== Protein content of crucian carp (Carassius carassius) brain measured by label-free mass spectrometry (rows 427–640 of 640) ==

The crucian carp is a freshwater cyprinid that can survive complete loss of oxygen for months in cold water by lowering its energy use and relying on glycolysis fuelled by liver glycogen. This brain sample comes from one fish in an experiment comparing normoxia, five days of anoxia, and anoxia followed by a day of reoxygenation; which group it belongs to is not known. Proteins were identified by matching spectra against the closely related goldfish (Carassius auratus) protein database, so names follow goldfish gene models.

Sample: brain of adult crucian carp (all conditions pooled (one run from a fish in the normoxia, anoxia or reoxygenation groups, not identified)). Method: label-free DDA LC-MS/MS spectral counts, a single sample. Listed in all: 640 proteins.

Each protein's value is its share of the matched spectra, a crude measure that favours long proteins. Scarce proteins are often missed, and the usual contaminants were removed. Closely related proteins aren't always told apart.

427. mapk1 (Mitogen-activated protein kinase)  0.059%
428. LOC113048548 (V-type proton ATPase subunit E 1-like)  0.059%
429. gnai2b (Guanine nucleotide-binding protein G(i) subunit alpha-2)  0.059%
430. LOC113057150 (Sidoreflexin)  0.059%
431. LOC113102586 (Dihydropyrimidinase-related protein 5-like)  0.059%
432. LOC113108447 (10 kDa heat shock protein, mitochondrial)  0.059%
433. LOC113046047 (Peroxiredoxin-1)  0.059%
434. LOC113108761 (Aspartate--tRNA ligase, cytoplasmic)  0.059%
435. sh3glb2a (Endophilin-B2)  0.059%
436. LOC113118553 (Unconventional myosin-Va)  0.059%
437. LOC113117273 (Eukaryotic translation initiation factor 2 subunit 1)  0.059%
438. rpl18 (Large ribosomal subunit protein eL18)  0.059%
439. LOC113115359 (Sodium/potassium-transporting ATPase subunit beta)  0.059%
440. ncl (Nucleolin)  0.059%
441. LOC113105105 (Vesicle-associated membrane protein-associated protein B-like isoform X1)  0.059%
442. LOC113060692 (aldose reductase)  0.059%
443. LOC113065997 (Annexin)  0.059%
444. LOC113094238 (Transgelin-3)  0.059%
445. mt (Metallothionein)  0.059%
446. LOC113068891 (phosphopyruvate hydratase)  0.059%
447. LOC113120875 (Neuroendocrine protein 7B2)  0.059%
448. LOC113112767 (Gamma-synuclein)  0.059%
449. rps15 (40S ribosomal protein S15)  0.059%
450. LOC113098386 (Heterogeneous nuclear ribonucleoprotein L-like isoform X1)  0.059%
451. slc25a11 (Mitochondrial 2-oxoglutarate/malate carrier protein)  0.059%
452. eef1b2 (Elongation factor 1-beta)  0.059%
453. LOC113079580 (RNA-binding protein NOB1)  0.059%
454. LOC113076441 (Synaptophysin)  0.059%
455. LOC113076629 (Succinate dehydrogenase [ubiquinone] iron-sulfur subunit, mitochondrial)  0.059%
456. LOC113073887 (Saccharopine dehydrogenase-like oxidoreductase)  0.059%
457. pebp1 (Phosphatidylethanolamine-binding protein 1)  0.059%
458. slc6a1b (Transporter)  0.059%
459. LOC113067699 (ATP synthase subunit d, mitochondrial)  0.059%
460. cox4i1 (Cytochrome c oxidase subunit 4)  0.059%
461. LOC113055421 (protein deglycase)  0.059%
462. LOC113043077 (Rho GDP-dissociation inhibitor 2-like isoform X1)  0.059%
463. LOC113041690 (High mobility group protein B2)  0.059%
464. CuZnSOD (Superoxide dismutase)  0.059%
465. LOC113094687 (NSFL1 cofactor p47)  0.059%
466. LOC113120185 (Tumor protein D52-like)  0.059%
467. LOC113091397 (Pyruvate dehydrogenase E1 component subunit alpha)  0.059%
468. LOC113047042 (Coronin)  0.059%
469. LOC113044950 (Receptor-type tyrosine-protein phosphatase N2-like isoform X1)  0.059%
470. sh3gl2a (SH3 domain containing GRB2 like 2a, endophilin A1)  0.059%
471. LOC113043710 (Catalase)  0.059%
472. LOC113043410 (Isocitrate dehydrogenase)  0.059%
473. acanb (Aggrecan core protein)  0.059%
474. pgd (6-phosphogluconate dehydrogenase, decarboxylating)  0.059%
475. LOC113041492 (E3 ubiquitin-protein ligase HUWE1)  0.059%
476. g6pd (Glucose-6-phosphate 1-dehydrogenase)  0.059%
477. LOC113039755 (Profilin)  0.059%
478. cast (Calpastatin)  0.059%
479. LOC113112398 (Protein phosphatase 1A)  0.059%
480. krt18 (Keratin, type I cytoskeletal 18)  0.059%
481. flot2 (Flotillin-2)  0.059%
482. LOC113059778 (Clathrin coat assembly protein AP180)  0.059%
483. gnao1b (Guanine nucleotide-binding protein G(o) subunit alpha)  0.059%
484. aco2 (Aconitate hydratase, mitochondrial)  0.059%
485. LOC113062120 (Adenylyl cyclase-associated protein)  0.059%
486. hspa4l (Heat shock 70 kDa protein 4L isoform X1)  0.059%
487. LOC113054353 (Clathrin heavy chain)  0.059%
488. LOC113091281 (H(+)-transporting two-sector ATPase)  0.059%
489. LOC113049148 (Elongation factor 2-like)  0.059%
490. LOC113079076 (Rab GDP dissociation inhibitor)  0.059%
491. LOC113084161 (Neuronal migration protein doublecortin)  0.059%
492. LOC113046217 (Secretogranin-2-like)  0.059%
493. myh11a (Myosin-11a isoform X1)  0.059%
494. LOC113049065 (Platelet-activating factor acetylhydrolase IB subunit alpha2)  0.059%
495. LOC113060786 (Proteasome subunit alpha type)  0.059%
496. LOC113070220 (Calretinin)  0.059%
497. LOC113070225 (60S acidic ribosomal protein P0)  0.059%
498. LOC113072450 (Acetyl-coenzyme A synthetase)  0.059%
499. LOC113072774 (Filamin-B-like)  0.059%
500. nono (Non-POU domain-containing octamer-binding protein isoform X1)  0.059%
501. LOC113081329 (Uncharacterized protein LOC113081329)  0.059%
502. LOC113068429 (Importin subunit beta-1-like)  0.059%
503. slc17a6a (Vesicular glutamate transporter 2.2)  0.059%
504. LOC113065555 (Serine--tRNA ligase, cytoplasmic)  0.059%
505. LOC113062091 (Small ribosomal subunit protein uS9)  0.059%
506. dync1i1a (Dynein cytoplasmic 1 intermediate chain 1a isoform X1)  0.059%
507. LOC113067036 (Sulfide:quinone oxidoreductase, mitochondrial)  0.059%
508. LOC113054406 (Microtubule-associated protein 6 homolog isoform X1)  0.059%
509. LOC113052800 (THO complex subunit 4)  0.059%
510. LOC113058261 (Thioredoxin domain-containing protein 17)  0.059%
511. psph (Phosphoserine phosphatase)  0.059%
512. LOC113054015 (Heterogeneous nuclear ribonucleoprotein D-like)  0.059%
513. LOC113049269 (Coronin)  0.059%
514. LOC113050349 (Eukaryotic translation initiation factor 4B)  0.059%
515. LOC113060349 (Mitochondrial glutamate carrier 1)  0.059%
516. mri1 (Methylthioribose-1-phosphate isomerase)  0.059%
517. LOC113053126 (Large ribosomal subunit protein uL2)  0.059%
518. LOC113097702 (Betaine--homocysteine S-methyltransferase 1)  0.044%
519. dnajc6 (Auxilin)  0.044%
520. LOC113106049 (Alpha-ketoglutarate-dependent dioxygenase FTO)  0.044%
521. LOC113114441 (alanine transaminase)  0.044%
522. ank2b (Ankyrin-2b isoform X1)  0.044%
523. LOC113105933 (Retinal dehydrogenase 2-like)  0.044%
524. dbnlb (Drebrin-like b isoform X1)  0.044%
525. aldh7a1 (Alpha-aminoadipic semialdehyde dehydrogenase)  0.044%
526. immt (MICOS complex subunit MIC60)  0.044%
527. LOC113097116 (Complement C3-like)  0.044%
528. LOC113096974 (Large ribosomal subunit protein eL22)  0.044%
529. LOC113075079 (Trifunctional enzyme subunit beta, mitochondrial)  0.044%
530. LOC113096088 (Spliceosome associated factor 3, U4/U6 recycling protein)  0.044%
531. LOC113094968 (Tryptophan--tRNA ligase, cytoplasmic)  0.044%
532. LOC113092833 (Microtubule-associated protein RP/EB family member 2)  0.044%
533. LOC113089236 (Transaldolase)  0.044%
534. LOC113081093 (WW domain-binding protein 2-like)  0.044%
535. clgn (Calmegin)  0.044%
536. LOC113076063 (Pre-mRNA-processing factor 39)  0.044%
537. LOC113076065 (peptidylprolyl isomerase)  0.044%
538. LOC113074329 (Chromobox protein homolog 1-like isoform X1)  0.044%
539. LOC113073997 (Far upstream element-binding protein 2-like)  0.044%
540. LOC113073342 (Microtubule-associated protein RP/EB family member 1)  0.044%
541. LOC113072084 (F-actin-capping protein subunit alpha)  0.044%
542. LOC113070510 (Complement receptor type 1 isoform X1)  0.044%
543. LOC113069931 (Aldehyde dehydrogenase family 9 member A1-A)  0.044%
544. bcan (Brevican core protein)  0.044%
545. eif3k (Eukaryotic translation initiation factor 3 subunit K)  0.044%
546. pfn1 (Profilin)  0.044%
547. LOC113116427 (Uncharacterized protein LOC113116427)  0.044%
548. psmd8 (26S proteasome non-ATPase regulatory subunit 8)  0.044%
549. LOC113119781 (Large ribosomal subunit protein P1)  0.044%
550. eif3m (Eukaryotic translation initiation factor 3 subunit M)  0.044%
551. LOC113104130 (40S ribosomal protein S10-like)  0.044%
552. LOC113080610 (Small ribosomal subunit protein uS7)  0.044%
553. ppm1f (Protein phosphatase 1F)  0.044%
554. LOC113062134 (Cytochrome b-c1 complex subunit 7)  0.044%
555. LOC113048109 (V-type proton ATPase subunit F)  0.044%
556. cahz (Carbonic anhydrase)  0.044%
557. LOC113069841 (Calreticulin)  0.044%
558. LOC113040185 (Protein S100-B-like)  0.044%
559. RICH (G-RICH)  0.044%
560. LOC113107668 (Synaptophysin)  0.044%
561. LOC113054302 (Superoxide dismutase)  0.044%
562. LOC113066161 (Eukaryotic translation initiation factor 5A)  0.044%
563. LOC113060025 (Myelin basic protein)  0.044%
564. LOC113119695 (Glutathione S-transferase A-like)  0.044%
565. mb2 (Myoglobin)  0.044%
566. LOC113113928 (Sodium/potassium-transporting ATPase subunit beta)  0.044%
567. LOC113062637 (Triosephosphate isomerase)  0.044%
568. ywhae2 (14-3-3 protein epsilon)  0.044%
569. psmb1-A (Proteasome subunit beta type-1-A)  0.044%
570. psma2 (Proteasome subunit alpha type-2)  0.044%
571. LOC113119853 (Flotillin)  0.044%
572. LOC113120000 (Proteasome subunit beta)  0.044%
573. LOC113119555 (MARCKS-related protein-like)  0.044%
574. psmb4 (Proteasome subunit beta)  0.044%
575. LOC113119120 (Chloride intracellular channel protein)  0.044%
576. LOC113070096 (Complement component 1 Q subcomponent-binding protein, mitochondrial)  0.044%
577. A0A6P6KUB9 (Calmodulin regulator protein PCP4-like)  0.044%
578. rpn1 (Dolichyl-diphosphooligosaccharide--protein glycosyltransferase subunit 1)  0.044%
579. LOC113064458 (Heterogeneous nuclear ribonucleoprotein A/B-like isoform X1)  0.044%
580. LOC113045184 (Vesicle-associated membrane protein-associated protein A)  0.044%
581. hpxb (Hemopexin)  0.044%
582. dld (Dihydrolipoyl dehydrogenase)  0.044%
583. chchd6a (MICOS complex subunit mic25a isoform X1)  0.044%
584. LOC113041264 (Neurofilament heavy polypeptide isoform X1)  0.044%
585. LOC113040749 (Carcinoembryonic antigen-related cell adhesion molecule 1-like)  0.044%
586. fetub (Fetuin B)  0.044%
587. LOC113039655 (glutamine--fructose-6-phosphate transaminase (isomerizing))  0.044%
588. LOC113105803 (High mobility group protein B3)  0.044%
589. LOC113069586 (Fructose-bisphosphate aldolase)  0.044%
590. LOC113057848 (Heat shock 70 kDa protein 4-like)  0.044%
591. LOC113052117 (Thioredoxin)  0.044%
592. LOC113105998 (Dihydropyrimidinase-related protein 1)  0.044%
593. LOC113055817 (Non-selective voltage-gated ion channel VDAC2)  0.044%
594. acadm (Medium-chain specific acyl-CoA dehydrogenase, mitochondrial)  0.044%
595. LOC113049537 (Microtubule-associated protein 1B-like)  0.044%
596. LOC113112912 (Neurofilament light polypeptide)  0.044%
597. LOC113110925 (Guanine nucleotide-binding protein G(i) subunit alpha-2)  0.044%
598. LOC113094719 (Transketolase)  0.044%
599. LOC113064321 (Gelsolin)  0.044%
600. LOC113066935 (Protein disulfide-isomerase)  0.044%
601. LOC113064494 (Asparagine--tRNA ligase, cytoplasmic)  0.044%
602. ywhabb (14-3-3 protein beta/alpha-B)  0.044%
603. LOC113112408 (Aspartate aminotransferase)  0.044%
604. LOC113052704 (Dihydropyrimidinase-related protein 2)  0.044%
605. LOC113094588 (Alpha-1,4 glucan phosphorylase)  0.044%
606. LOC113074643 (Heat shock cognate 71 kDa protein)  0.044%
607. LOC113073844 (spectrin alpha chain, non-erythrocytic 1-like)  0.044%
608. ptmab (Prothymosin alpha-B)  0.044%
609. LOC113045927 (Eukaryotic translation initiation factor 5A)  0.044%
610. LOC113069147 (60S ribosomal protein L10-like)  0.044%
611. ctnna1 (Catenin alpha-1)  0.044%
612. slc6a11b (Transporter)  0.044%
613. LOC113066288 (Cystatin-B)  0.044%
614. LOC113066120 (Thioredoxin domain-containing protein 5)  0.044%
615. LOC113064863 (60S ribosomal protein L18a)  0.044%
616. LOC113064999 (Guanine nucleotide-binding protein subunit alpha)  0.044%
617. LOC113064917 (Cold-inducible RNA-binding protein B)  0.044%
618. LOC113063974 (Protein phosphatase methylesterase 1)  0.044%
619. dlst (Dihydrolipoyllysine-residue succinyltransferase component of 2-oxoglutarate dehydrogenase complex, mitochondrial)  0.044%
620. LOC113059747 (Methanethiol oxidase)  0.044%
621. LOC113058744 (1,4-alpha-glucan branching enzyme)  0.044%
622. LOC113059472 (Succinate-semialdehyde dehydrogenase)  0.044%
623. LOC113059368 (Electron transfer flavoprotein subunit beta)  0.044%
624. LOC113057775 (Neuronal membrane glycoprotein M6-a-like)  0.044%
625. atl1 (Atlastin-1)  0.044%
626. LOC113046773 (Venom prothrombin activator porpharin-D-like)  0.044%
627. LOC113057128 (Thioredoxin-dependent peroxide reductase, mitochondrial)  0.044%
628. letm1 (Mitochondrial proton/calcium exchanger protein)  0.044%
629. si:dkey-103j14.5 (Isoaspartyl peptidase/L-asparaginase)  0.044%
630. LOC113055488 (Protein bassoon-like)  0.044%
631. fh (Fumarate hydratase, mitochondrial)  0.044%
632. LOC113054139 (Stomatin-like protein 2, mitochondrial)  0.044%
633. LOC113051460 (Rho GTPase-activating protein 1-like)  0.044%
634. tbcd (Tubulin-specific chaperone D)  0.044%
635. LOC113050299 (Protein-arginine deiminase)  0.044%
636. LOC113049963 (Histone H1)  0.044%
637. nrgna (Neurogranin (Protein kinase C substrate, RC3) a)  0.044%
638. LOC113049273 (ATP synthase subunit f, mitochondrial-like)  0.044%
639. LOC113048064 (Coatomer subunit gamma)  0.044%
640. LOC113120881 (Brain acid soluble protein 1 homolog)  0.044%